**Long-chain-fatty-acid--CoA ligase (acsl1b) in Danio rerio [F1QDA6]**

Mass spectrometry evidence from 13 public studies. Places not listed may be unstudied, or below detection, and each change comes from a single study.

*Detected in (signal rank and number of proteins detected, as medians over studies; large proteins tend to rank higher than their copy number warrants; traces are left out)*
- ventricle	rank 35 of 5000 (1 study)
- heart	rank 42 of 1200 (1 study)
- atrium	rank 160 of 5300 (1 study)
- heart ventricle	rank 61 of 440 (1 study)
- sperm	rank 250 of 4700 (1 study)
- larval trunk	rank 290 of 5700 (1 study)
- gastrointestinal tract	rank 190 of 1700 (1 study)
- heart atrium	rank 230 of 830 (1 study)
- testis	rank 580 of 1100 (1 study)
- PAC2 cells	rank 1800 of 6400 (1 study)
- embryo	rank 1300 of 2700 (2 studies, 550 to 2100)
- liver	rank 1900 of 5200 (1 study)

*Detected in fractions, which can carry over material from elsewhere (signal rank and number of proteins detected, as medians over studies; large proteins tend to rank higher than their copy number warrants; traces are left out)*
- skeletal muscle, mitochondria	rank 67 of 1100 (1 study)
- heart ventricle, half-decellularized extracellular matrix	rank 54 of 370 (1 study)
- heart ventricle, decellularized extracellular matrix	rank 58 of 360 (1 study)